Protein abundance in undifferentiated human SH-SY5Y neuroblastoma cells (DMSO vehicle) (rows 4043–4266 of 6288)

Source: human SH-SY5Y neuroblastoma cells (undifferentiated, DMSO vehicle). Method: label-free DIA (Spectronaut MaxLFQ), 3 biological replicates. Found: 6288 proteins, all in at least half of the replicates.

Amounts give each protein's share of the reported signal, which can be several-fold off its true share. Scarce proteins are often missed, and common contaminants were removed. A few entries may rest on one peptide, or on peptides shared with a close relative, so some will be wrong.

Protein ecdysoneless homolog (ECD) [O95905]: 6.3 ppm; Small ribosomal subunit protein uS7 (RPS5) [P46782]: 6.3 ppm; Dynactin subunit 5 (DCTN5) [Q9BTE1]: 6.3 ppm; Glutaredoxin-1 (GLRX) [P35754]: 6.3 ppm; Quinone oxidoreductase-like protein 1 (CRYZL1) [O95825]: 6.3 ppm; Citron Rho-interacting kinase (CIT) [O14578]: 6.3 ppm; Endoplasmic reticulum aminopeptidase 1 (ERAP1) [Q9NZ08]: 6.2 ppm; Insulin-like growth factor-binding protein 3 (IGFBP3) [P17936]: 6.2 ppm; Acyl-CoA-binding domain-containing protein 6 (ACBD6) [Q9BR61]: 6.2 ppm; Contactin-associated protein 1 (CNTNAP1) [P78357]: 6.2 ppm; Trafficking protein particle complex subunit 5 (TRAPPC5) [Q8IUR0]: 6.2 ppm; E2F-associated phosphoprotein (EAPP) [Q56P03]: 6.2 ppm; Mediator of RNA polymerase II transcription subunit 14 (MED14) [O60244]: 6.2 ppm; Prospero homeobox protein 1 (PROX1) [Q92786]: 6.2 ppm; Mitochondrial carrier homolog 1 (MTCH1) [Q9NZJ7]: 6.2 ppm; Atypical kinase COQ8A, mitochondrial (COQ8A) [Q8NI60]: 6.2 ppm; MTOR-associated protein MEAK7 (MEAK7) [Q6P9B6]: 6.2 ppm; Isocitrate dehydrogenase [NAD] subunit gamma, mitochondrial (IDH3G) [P51553]: 6.2 ppm; SNARE-associated protein Snapin (SNAPIN) [O95295]: 6.2 ppm; Zinc finger protein 687 (ZNF687) [Q8N1G0]: 6.2 ppm; Glutamyl-tRNA(Gln) amidotransferase subunit A, mitochondrial (QRSL1) [Q9H0R6]: 6.2 ppm; Cyclin-T1 (CCNT1) [O60563]: 6.2 ppm; Transmembrane protein 70, mitochondrial (TMEM70) [Q9BUB7]: 6.2 ppm; Transmembrane protein 106B (TMEM106B) [Q9NUM4]: 6.2 ppm; Serine/threonine-protein phosphatase 6 regulatory ankyrin repeat subunit B (ANKRD44) [Q8N8A2]: 6.2 ppm; Sepiapterin reductase (SPR) [P35270]: 6.2 ppm; Protein FAM210A (FAM210A) [Q96ND0]: 6.1 ppm; NAD-dependent protein deacetylase sirtuin-3, mitochondrial (SIRT3) [Q9NTG7]: 6.1 ppm.
Ran-binding protein 10 (RANBP10) [Q6VN20]: 6.1 ppm; Melanoma-associated antigen D1 (MAGED1) [Q9Y5V3]: 6.1 ppm; Nucleotidyltransferase MB21D2 (MB21D2) [Q8IYB1]: 6.1 ppm; Isoform of Q12873, Chromodomain-helicase-DNA-binding protein 3 (CHD3) [A0A8V8TR54]: 6.1 ppm; Probable arginine--tRNA ligase, mitochondrial (RARS2) [Q5T160]: 6.1 ppm; Protein CBFA2T2 (CBFA2T2) [O43439]: 6.1 ppm; Ribonucleoprotein PTB-binding 2 (RAVER2) [Q9HCJ3]: 6.1 ppm; Neurofibromin (NF1) [P21359]: 6.1 ppm; Guanine nucleotide exchange factor VAV2 (VAV2) [P52735]: 6.1 ppm; Brefeldin A-inhibited guanine nucleotide-exchange protein 1 (ARFGEF1) [Q9Y6D6]: 6.1 ppm; MAP kinase-activated protein kinase 3 (MAPKAPK3) [Q16644]: 6.1 ppm; 1-phosphatidylinositol 4,5-bisphosphate phosphodiesterase beta-1 (PLCB1) [Q9NQ66]: 6.1 ppm; Mediator of RNA polymerase II transcription subunit 16 (MED16) [Q9Y2X0]: 6.1 ppm; Transmembrane emp24 domain-containing protein 1 (TMED1) [Q13445]: 6.1 ppm; Disco-interacting protein 2 homolog A (DIP2A) [Q14689]: 6.1 ppm; Protein arginine methyltransferase NDUFAF7, mitochondrial (NDUFAF7) [Q7L592]: 6.1 ppm; Mitogen-activated protein kinase 7 (MAPK7) [Q13164]: 6.1 ppm; Anaphase-promoting complex subunit 10 (ANAPC10) [Q9UM13]: 6.1 ppm; Probable ATP-dependent RNA helicase DHX35 (DHX35) [Q9H5Z1]: 6.1 ppm; Aminomethyltransferase, mitochondrial (AMT) [P48728]: 6.1 ppm; Calpain-7 (CAPN7) [Q9Y6W3]: 6.1 ppm; Ras-related C3 botulinum toxin substrate 2 (RAC2/RAC3/RAC1) [P15153]: 6.1 ppm; NADH dehydrogenase [ubiquinone] 1 beta subcomplex subunit 7 (NDUFB7) [P17568]: 6.1 ppm, found in 2 of 3; Calcium/calmodulin-dependent protein kinase type 1 (CAMK1) [Q14012]: 6.1 ppm; tRNA (guanine-N(7)-)-methyltransferase non-catalytic subunit WDR4 (WDR4) [P57081]: 6.1 ppm; Thiamine-triphosphatase (THTPA) [Q9BU02]: 6.1 ppm; Vesicle transport protein SFT2B (SFT2D2) [O95562]: 6.1 ppm; Cerebral cavernous malformations 2 protein (CCM2) [Q9BSQ5]: 6.1 ppm.
THO complex subunit 7 (THOC7) [Q6I9Y2]: 6 ppm; Disintegrin and metalloproteinase domain-containing protein 17 (ADAM17) [P78536]: 6 ppm; Renin receptor (ATP6AP2) [O75787]: 6 ppm; Ras-related protein Rab-12 (RAB12) [Q6IQ22]: 6 ppm; UPF0696 protein C11orf68 (C11orf68) [Q9H3H3]: 6 ppm; Death domain-associated protein 6 (DAXX) [Q9UER7]: 6 ppm; Proline-rich protein 3 (PRR3) [P79522]: 6 ppm; Ubiquitin-conjugating enzyme E2 variant 3 (UEVLD) [Q8IX04]: 6 ppm; Cell cycle control protein 50A (TMEM30A) [Q9NV96]: 6 ppm; Protein KTI12 homolog (KTI12) [Q96EK9]: 6 ppm; Coiled-coil domain-containing protein 97 (CCDC97) [Q96F63]: 6 ppm; Trafficking protein particle complex subunit 9 (TRAPPC9) [Q96Q05]: 6 ppm; Histone-lysine N-methyltransferase SMYD3 (SMYD3) [Q9H7B4]: 6 ppm; Zinc finger protein 593 (ZNF593) [O00488]: 6 ppm; Spastin (SPAST) [Q9UBP0]: 6 ppm; Cytochrome P450 20A1 (CYP20A1) [Q6UW02]: 6 ppm; Vacuolar protein sorting-associated protein 37C (VPS37C) [A5D8V6]: 6 ppm; Large ribosomal subunit protein eL39 (RPL39/RPL39P5) [P62891]: 6 ppm; E3 ubiquitin-protein ligase LRSAM1 (LRSAM1) [Q6UWE0]: 6 ppm; Tyrosine-protein kinase Yes (YES1) [P07947]: 6 ppm; N-acetylglucosamine-6-phosphate deacetylase (AMDHD2) [Q9Y303]: 6 ppm; Dual specificity tyrosine-phosphorylation-regulated kinase 1A (DYRK1A) [Q13627]: 6 ppm; TraB domain-containing protein (TRABD) [Q9H4I3]: 5.9 ppm; Zinc finger protein 629 (ZNF629) [Q9UEG4]: 5.9 ppm; Ras-related protein Rap-1A (RAP1A) [P62834]: 5.9 ppm; Tripartite motif-containing protein 3 (TRIM3) [O75382]: 5.9 ppm; Mitogen-activated protein kinase kinase kinase 1 (MAP3K1) [Q13233]: 5.9 ppm; Small ribosomal subunit protein bS21m (MRPS21) [P82921]: 5.9 ppm.
Allograft inflammatory factor 1-like (AIF1L) [Q9BQI0]: 5.9 ppm; Ligand-dependent nuclear receptor-interacting factor 1 (LRIF1) [Q5T3J3]: 5.9 ppm; Coxsackievirus and adenovirus receptor (CXADR) [P78310]: 5.9 ppm; SH2/SH3 adapter protein NCK1 (NCK1) [P16333]: 5.9 ppm; BCL2/adenovirus E1B 19 kDa protein-interacting protein 2 (BNIP2) [Q12982]: 5.9 ppm; Phosphatidate cytidylyltransferase 2 (CDS2) [O95674]: 5.9 ppm; Syndecan-2 (SDC2) [P34741]: 5.9 ppm; PDZ and LIM domain protein 3 (PDLIM3) [Q53GG5]: 5.9 ppm; DNA polymerase epsilon catalytic subunit A (POLE) [Q07864]: 5.9 ppm; Splicing factor, arginine/serine-rich 19 (SCAF1) [Q9H7N4]: 5.9 ppm; Cell death regulator Aven (AVEN) [Q9NQS1]: 5.9 ppm; Ribosomal protein S6 kinase beta-1 (RPS6KB1) [P23443]: 5.9 ppm; Condensin-2 complex subunit H2 (NCAPH2) [Q6IBW4]: 5.9 ppm; RAB7A-interacting MON1-CCZ1 complex subunit 1 (RIMOC1) [A6NDU8]: 5.9 ppm; Transmembrane protein 245 (TMEM245) [Q9H330]: 5.8 ppm, found in 2 of 3; Endoribonuclease Dicer (DICER1) [Q9UPY3]: 5.8 ppm; Outer kinetochore KNL1 complex subunit ZWINT (ZWINT) [O95229]: 5.8 ppm; Lipoma-preferred partner (LPP) [Q93052]: 5.8 ppm; Fumarylacetoacetase (FAH) [P16930]: 5.8 ppm; Cytosolic arginine sensor for mTORC1 subunit 2 (CASTOR2) [A6NHX0]: 5.8 ppm; Cleavage and polyadenylation specificity factor subunit 4 (CPSF4) [O95639]: 5.8 ppm; GPN-loop GTPase 1 (GPN1) [Q9HCN4]: 5.8 ppm; Malonyl-CoA decarboxylase, mitochondrial (MLYCD) [O95822]: 5.8 ppm; Epsin-2 (EPN2) [O95208]: 5.8 ppm; TBC1 domain family member 10B (TBC1D10B) [Q4KMP7]: 5.8 ppm; GPN-loop GTPase 3 (GPN3) [Q9UHW5]: 5.8 ppm; Carboxypeptidase B2 (CPB2) [Q96IY4]: 5.8 ppm; Autophagy-related protein 2 homolog B (ATG2B) [Q96BY7]: 5.8 ppm.
Protein Smaug homolog 2 (SAMD4B) [Q5PRF9]: 5.8 ppm; ATP-dependent DNA helicase DDX31 (DDX31) [Q9H8H2]: 5.8 ppm; Transmembrane protein 192 (TMEM192) [Q8IY95]: 5.8 ppm; AF4/FMR2 family member 4 (AFF4) [Q9UHB7]: 5.8 ppm; Catechol O-methyltransferase (COMT) [P21964]: 5.8 ppm; Probable thioesterase PNKD (PNKD) [Q8N490]: 5.8 ppm, found in 2 of 3; Limb region 1 protein homolog (LMBR1) [Q8WVP7]: 5.8 ppm; DNA topoisomerase 3-alpha (TOP3A) [Q13472]: 5.7 ppm; GDP-fucose protein O-fucosyltransferase 2 (POFUT2) [Q9Y2G5]: 5.7 ppm; Paired amphipathic helix protein Sin3b (SIN3B) [O75182]: 5.7 ppm; MAP kinase-activated protein kinase 2 (MAPKAPK2) [P49137]: 5.7 ppm; SLIT-ROBO Rho GTPase-activating protein 2 (SRGAP2) [O75044]: 5.7 ppm; Collagen alpha-2(IV) chain (COL4A2) [P08572]: 5.7 ppm; Non-structural maintenance of chromosomes element 1 homolog (NSMCE1) [Q8WV22]: 5.7 ppm; E3 ubiquitin-protein ligase RNF114 (RNF114) [Q9Y508]: 5.7 ppm, found in 2 of 3; Large neutral amino acids transporter small subunit 1 (SLC7A5) [Q01650]: 5.7 ppm; CDKN2AIP N-terminal-like protein (CDKN2AIPNL) [Q96HQ2]: 5.7 ppm; Iron-sulfur cluster assembly enzyme ISCU (ISCU) [Q9H1K1]: 5.7 ppm; Centrin-3 (CETN3) [O15182]: 5.7 ppm; Membrane-associated guanylate kinase, WW and PDZ domain-containing protein 1 (MAGI1) [Q96QZ7]: 5.7 ppm; RanBP-type and C3HC4-type zinc finger-containing protein 1 (RBCK1) [Q9BYM8]: 5.7 ppm; Nucleolar protein 4 (NOL4) [O94818]: 5.7 ppm; Cystathionine gamma-lyase (CTH) [P32929]: 5.6 ppm; Protein YIPF3 (YIPF3) [Q9GZM5]: 5.6 ppm, found in 2 of 3; Slit homolog 1 protein (SLIT1) [O75093]: 5.6 ppm; Zinc finger protein with KRAB and SCAN domains 8 (ZKSCAN8) [Q15776]: 5.6 ppm; Mitochondrial ribosome-associated GTPase 1 (MTG1) [Q9BT17]: 5.6 ppm; Zinc finger CCCH-type antiviral protein 1-like (ZC3HAV1L) [Q96H79]: 5.6 ppm.
Choline transporter-like protein 2 (SLC44A2) [Q8IWA5]: 5.6 ppm; Zinc finger MIZ domain-containing protein 1 (ZMIZ1) [Q9ULJ6]: 5.6 ppm; Ubiquitin-like modifier-activating enzyme ATG7 (ATG7) [O95352]: 5.6 ppm; Derlin-1 (DERL1) [Q9BUN8]: 5.6 ppm; NADH dehydrogenase [ubiquinone] 1 alpha subcomplex subunit 3 (NDUFA3) [O95167]: 5.6 ppm; ATP-binding cassette sub-family B member 10, mitochondrial (ABCB10) [Q9NRK6]: 5.6 ppm; Protein CutA (CUTA) [O60888]: 5.6 ppm; BAG family molecular chaperone regulator 1 (BAG1) [Q99933]: 5.6 ppm; DNA polymerase subunit gamma-2 (POLG2) [Q9UHN1]: 5.6 ppm; Zinc finger matrin-type protein 2 (ZMAT2) [Q96NC0]: 5.6 ppm; Endoplasmic reticulum metallopeptidase 1 (ERMP1) [Q7Z2K6]: 5.6 ppm; Activating signal cointegrator 1 (TRIP4) [Q15650]: 5.6 ppm; BCL-6 corepressor-like protein 1 (BCORL1) [Q5H9F3]: 5.6 ppm; Protein sel-1 homolog 1 (SEL1L) [Q9UBV2]: 5.6 ppm; Rab proteins geranylgeranyltransferase component A 1 (CHM) [P24386]: 5.5 ppm; Guanine nucleotide-binding protein-like 3-like protein (GNL3L) [Q9NVN8]: 5.5 ppm; Apoptotic protease-activating factor 1 (APAF1) [O14727]: 5.5 ppm; Peroxisomal targeting signal 1 receptor (PEX5) [P50542]: 5.5 ppm; ADP-ribosylation factor-like protein 6 (ARL6) [Q9H0F7]: 5.5 ppm; Tyrosine-protein kinase ABL2 (ABL2) [P42684]: 5.5 ppm; Ribonucleoside-diphosphate reductase subunit M2 B (RRM2B) [Q7LG56]: 5.5 ppm; Ribosome biogenesis protein NSA2 homolog (NSA2) [O95478]: 5.5 ppm; Mesoderm induction early response protein 3 (MIER3) [Q7Z3K6]: 5.5 ppm; Galectin-related protein (LGALSL) [Q3ZCW2]: 5.5 ppm; Stromal cell-derived factor 2-like protein 1 (SDF2L1) [Q9HCN8]: 5.5 ppm; Charged multivesicular body protein 6 (CHMP6) [Q96FZ7]: 5.5 ppm; YEATS domain-containing protein 4 (YEATS4) [O95619]: 5.5 ppm; Glycolipid transfer protein (GLTP) [Q9NZD2]: 5.5 ppm.
Inverted formin-2 (INF2) [Q27J81]: 5.5 ppm; Snurportin-1 (SNUPN) [O95149]: 5.5 ppm; Methyl-CpG-binding domain protein 2 (MBD2) [Q9UBB5]: 5.4 ppm; Ubiquitin-conjugating enzyme E2 D1 (UBE2D1/UBE2D4) [P51668]: 5.4 ppm, found in 2 of 3; SWI/SNF-related matrix-associated actin-dependent regulator of chromatin subfamily E member 1-related (HMG20B) [Q9P0W2]: 5.4 ppm; Lysine-specific demethylase 2A (KDM2A) [Q9Y2K7]: 5.4 ppm; TSC22 domain family protein 1 (TSC22D1) [Q15714]: 5.4 ppm; Zinc finger ZZ-type and EF-hand domain-containing protein 1 (ZZEF1) [O43149]: 5.4 ppm; Serine/threonine-protein kinase RIO2 (RIOK2) [Q9BVS4]: 5.4 ppm; Bifunctional coenzyme A synthase (COASY) [Q13057]: 5.4 ppm; 1-phosphatidylinositol 3-phosphate 5-kinase (PIKFYVE) [Q9Y2I7]: 5.4 ppm; Adenylyltransferase and sulfurtransferase MOCS3 (MOCS3) [O95396]: 5.4 ppm; Syndecan-1 (SDC1) [P18827]: 5.4 ppm; Ribonuclease P protein subunit p29 (POP4) [O95707]: 5.4 ppm; Methyltransferase HEMK2 (HEMK2) [Q9Y5N5]: 5.4 ppm; CDGSH iron-sulfur domain-containing protein 1 (CISD1) [Q9NZ45]: 5.4 ppm; Mediator of RNA polymerase II transcription subunit 18 (MED18) [Q9BUE0]: 5.4 ppm; Acyl-coenzyme A diphosphatase NUDT19 (NUDT19) [A8MXV4]: 5.4 ppm; 3-ketoacyl-CoA thiolase, peroxisomal (ACAA1) [P09110]: 5.4 ppm; Ubiquitin-conjugating enzyme E2 variant 2 (UBE2V2) [Q15819]: 5.4 ppm; RNA polymerase I-specific transcription initiation factor RRN3 (RRN3) [Q9NYV6]: 5.4 ppm; NEDD4-binding protein 2 (N4BP2) [Q86UW6]: 5.4 ppm; Transmembrane protein 181 (TMEM181) [Q9P2C4]: 5.3 ppm; Ribosome biogenesis protein NOP53 (NOP53) [Q9NZM5]: 5.3 ppm; Amyloid beta precursor like protein 2 (APLP2) [Q06481]: 5.3 ppm; Small ribosomal subunit protein uS14m (MRPS14) [O60783]: 5.3 ppm; Kelch domain-containing protein 4 (KLHDC4) [Q8TBB5]: 5.3 ppm; Intraflagellar transport protein 22 homolog (IFT22) [Q9H7X7]: 5.3 ppm.
Rab-like protein 2A (RABL2A/RABL2B) [Q9UBK7]: 5.3 ppm; Inositol 1,4,5-trisphosphate-gated calcium channel ITPR2 (ITPR2) [Q14571]: 5.3 ppm; Ankyrin repeat and KH domain-containing protein 1 (ANKHD1) [Q8IWZ3]: 5.3 ppm; RecQ-mediated genome instability protein 1 (RMI1) [Q9H9A7]: 5.3 ppm; NADH dehydrogenase [ubiquinone] 1 alpha subcomplex subunit 6 (NDUFA6) [P56556]: 5.3 ppm; Protein-L-histidine N-pros-methyltransferase (METTL9) [Q9H1A3]: 5.3 ppm, found in 2 of 3; Geranylgeranyl transferase type-1 subunit beta (PGGT1B) [P53609]: 5.3 ppm; Putative nucleoside diphosphate kinase (NME2P1) [O60361]: 5.3 ppm, found in 2 of 3; Proteasomal ubiquitin receptor ADRM1 (ADRM1) [Q16186]: 5.3 ppm; Mitotic deacetylase-associated SANT domain protein (MIDEAS) [Q6PJG2]: 5.3 ppm; Required for meiotic nuclear division protein 1 homolog (RMND1) [Q9NWS8]: 5.3 ppm; Isoform of A8MW92, PHD finger protein 20-like protein 1 (PHF20L1) [A0A0A0MQS0]: 5.3 ppm; Transcription initiation factor TFIID subunit 10 (TAF10) [Q12962]: 5.3 ppm; Protein GPR107 (GPR107) [Q5VW38]: 5.3 ppm, found in 2 of 3; Procollagen C-endopeptidase enhancer 1 (PCOLCE) [Q15113]: 5.3 ppm; Glypican-1 (GPC1) [P35052]: 5.3 ppm; Glycerol-3-phosphate acyltransferase 4 (GPAT4) [Q86UL3]: 5.3 ppm; Alpha-N-acetylglucosaminidase (NAGLU) [P54802]: 5.3 ppm; Pyridoxal kinase (PDXK) [O00764]: 5.3 ppm; Leucine-rich repeat and calponin homology domain-containing protein 1 (LRCH1) [Q9Y2L9]: 5.3 ppm; Caspase-7 (CASP7) [P55210]: 5.3 ppm; Nesprin-1 (SYNE1) [Q8NF91]: 5.2 ppm; Vacuolar protein sorting-associated protein 26C (VPS26C) [O14972]: 5.2 ppm; V-type proton ATPase 116 kDa subunit a 2 (ATP6V0A2) [Q9Y487]: 5.2 ppm; Protein FAM8A1 (FAM8A1) [Q9UBU6]: 5.2 ppm; Vacuolar protein sorting-associated protein 37A (VPS37A) [Q8NEZ2]: 5.2 ppm; Translational activator of cytochrome c oxidase 1 (TACO1) [Q9BSH4]: 5.2 ppm; Isoform of Q9P2N7, Kelch-like protein 13 (KLHL13) [A0A0C4DG80]: 5.2 ppm.